**CHLRE_02g141550v5 (Lon N-terminal domain-containing protein), Chlamydomonas reinhardtii**

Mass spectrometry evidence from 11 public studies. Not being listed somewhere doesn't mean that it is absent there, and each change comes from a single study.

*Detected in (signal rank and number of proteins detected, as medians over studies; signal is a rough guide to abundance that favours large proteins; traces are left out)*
- cultured cells | no. 1400 of 2800 (11 studies, middle half 1300 to 1700)

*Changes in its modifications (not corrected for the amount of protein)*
- S141 phosphorylation (CHLRE_02g141550v5): Chlamydomonas reinhardtii cells grown photoautotrophically in TP medium (strains CC-124, CC-125 and CC-4375 IFT46::YFP); high light for 24 h vs normal light: 2× lower (n=12)
- S208 phosphorylation (CHLRE_02g141550v5): Chlamydomonas reinhardtii cells grown photoautotrophically in TP medium (strains CC-124, CC-125 and CC-4375 IFT46::YFP); high light for 24 h vs normal light: 1.9× higher (n=12)